Ddx59 (Probable ATP-dependent RNA helicase DDX59) in Mus musculus

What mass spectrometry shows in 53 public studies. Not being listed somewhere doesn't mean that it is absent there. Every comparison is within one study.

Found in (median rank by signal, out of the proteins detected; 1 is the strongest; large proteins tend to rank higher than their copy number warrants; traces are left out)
- fetal liver HSPCs  no. 760 of 3800 (1 study)
- spermatocytes  no. 2000 of 7000 (1 study)
- round spermatids  no. 2000 of 7000 (1 study)
- naive CD4+ T cells  no. 1700 of 4500 (1 study)
- cortical GFP-negative cells  no. 1700 of 3200 (1 study)
- B16-F10 cells  no. 2600 of 7400 (1 study)
- NIH-3T3 cells  no. 2500 of 5700 (1 study)
- spermatogonia  no. 2900 of 7300 (1 study)
- marginal zone B cells  no. 2700 of 4900 (1 study)
- splenic marginal zone B cells  no. 2700 of 4900 (1 study)
- Hepa 1-6 cells  no. 3200 of 6100 (2 studies, 2000 to 4400)
- spleen B cells  no. 3200 of 5900 (2 studies, 2700 to 3600)
- spinal cord stem cell cultures  no. 3200 of 4900 (1 study)
- embryonic stem cells  no. 4000 of 7200 (6 studies, 2900 to 5000)
- microglia  no. 4000 of 7200 (4 studies, 3800 to 4400)
- activated splenocytes  no. 3400 of 5000 (1 study)
- retina  no. 4200 of 7700 (1 study)
- spleen  no. 4200 of 7600 (2 studies, 3700 to 4700)
- MH22a cells  no. 4000 of 6300 (1 study)
- CGR8 cells  no. 4000 of 6000 (1 study)
- B cells  no. 4500 of 6800 (2 studies, 3900 to 5100)
- testis  no. 5000 of 8400 (3 studies, 2900 to 5000)
- Th2 cells  no. 4800 of 7200 (1 study)
- CD8+ T cells  no. 4700 of 7100 (2 studies, 4100 to 5300)
- kidney  no. 4600 of 6800 (1 study)
- embryo head  no. 4800 of 7400 (1 study)
- pluripotent stem cells  no. 4700 of 7000 (1 study)
- liver  no. 5300 of 8700 (2 studies, 4800 to 5700)
- spinal cord macrophages  no. 5300 of 8400 (1 study)
- thymus  no. 5200 of 8000 (1 study)
- cortical neurons  no. 5400 of 8600 (1 study)
- anterior presomitic mesoderm  no. 5200 of 7500 (1 study)
- IMG microglial cells  no. 5500 of 8100 (1 study)

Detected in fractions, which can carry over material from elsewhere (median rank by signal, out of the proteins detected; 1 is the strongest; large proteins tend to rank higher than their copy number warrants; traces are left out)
- striatum, synaptosomes  no. 470 of 7800 (1 study)
- embryonic stem cells, chromatin  no. 990 of 7900 (1 study)

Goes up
- mTOR inhibitor (48 h) vs untreated [mouse E14 embryonic stem cells]: 1.6× (n=3)
- postnatal day 5 vs day 2 [oocytes isolated from mouse ovaries]: 7.1× (n=6)
- zygotene vs leptotene spermatocytes [sorted male germ cells from mouse testis]: 1.6× (n=3)

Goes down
- trametinib plus nintedanib (3 days) vs untreated [secreted proteins in concentrated culture supernatant of mouse 9091 pancreatic cancer cells]: 1.8× (n=3)
- LPS and IL-4 (24 h) vs naive [CD19+ B cells sorted from lymph nodes of adult C57BL/6 mice]: 1.8× (n=3)
- anti-CD40 (40 h) vs naive [B cells purified from lymph nodes of adult C57BL/6 mice]: 2.7× (n=3)
- anti-CD40 + IL-4 (40 h) vs naive [B cells purified from lymph nodes of adult C57BL/6 mice]: 3.4× (n=3)
- anti-IgM (40 h) vs naive [B cells purified from lymph nodes of adult C57BL/6 mice]: 6.7× (n=3)
- anti-IgM + anti-CD40 (40 h) vs naive [B cells purified from lymph nodes of adult C57BL/6 mice]: 7.4× (n=3); this study has 2 more such comparisons
- methyl beta-cyclodextrin (24 h) vs vehicle [membrane fraction of bone marrow cells from INR leukemic mice cultured ex vivo]: 1.6× (n=3)
- 4 weeks vs 1 week of age [brain of C57BL/6J mice]: 2× (n=9)
- CD3/CD28 stimulation for 48 h vs not stimulated, Foxk1 knockout [CD8+ T cells from wild-type mice]: 1.7× (n=4)
- 48 h of epiblast-like cell induction vs untreated [mouse embryonic stem cells (E14TG2a) differentiated towards epiblast-like cells]: 2.2× (n=4)
- epiblast-like cells (48 h differentiation) vs naive embryonic stem cells, both wild type [epiblast-like cells differentiated for 48 h from mouse J1 embryonic stem cells vs naive mouse J1 embryonic stem cells cultured in 2i/LIF]: 3.4× (n=3)
- 48 h vs 0 h [mouse embryonic stem cell-derived gastruloids]: 1.6× (n=3)
- HDAC1 knockout vs wild type, under classical Th2 polarisation [in vitro polarised CD4+ T cells from spleen and lymph nodes of mice]: 1.4× (n=4)

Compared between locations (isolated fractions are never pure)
- GFP-positive interneurons vs GFP-negative cells, both from sham mice [Mus musculus]: 2.8× lower (n=6)

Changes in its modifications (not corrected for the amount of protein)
- S13 phosphorylation (Q9DBN9): pilocarpine-induced status epilepticus vs mock treatment, both 4 h after, diazepam given to both [hippocampus of adult male C57BL/6N mice]: 1.6× higher (n=4)